# Caenorhabditis elegans skr-5 – SKp1 Related (Ubiquitin ligase complex component)

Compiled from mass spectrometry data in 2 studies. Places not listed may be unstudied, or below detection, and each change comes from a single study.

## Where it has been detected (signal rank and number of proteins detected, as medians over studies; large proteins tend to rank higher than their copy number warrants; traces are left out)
- dauer larva — rank 2100 of 3100 (1 study)

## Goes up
- whole L1 larvae of Caenorhabditis elegans lin-52(n771) mutants | UV-B (60 mJ/cm2, 6 h) vs mock treatment | 1.7× (n=5)

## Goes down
- whole daf-2(e1370) mutant Caenorhabditis elegans larvae | L3 larvae (exiting dauer) vs dauer larvae | quantified only in dauer (n=3)